== Mycobacterium tuberculosis fadD29 4-hydroxyphenylalkanoate adenylyltransferase ==

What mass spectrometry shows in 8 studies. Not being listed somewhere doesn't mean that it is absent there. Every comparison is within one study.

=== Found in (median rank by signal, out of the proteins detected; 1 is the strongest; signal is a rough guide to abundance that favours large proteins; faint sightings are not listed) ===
  cultured cells  no. 640 of 2100 (7 studies, 360 to 1300)

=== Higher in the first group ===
  Mycobacterium tuberculosis H37Ra cells grown in 7H9 medium with OADC; corramycin (0.125x MIC, 5 d) vs DMSO: 3.1-fold (n=4)

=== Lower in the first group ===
  Mycobacterium tuberculosis H37Rv cultured in Middlebrook 7H9 broth; DETA/NO (20 h) vs untreated: 2.5-fold (n=3)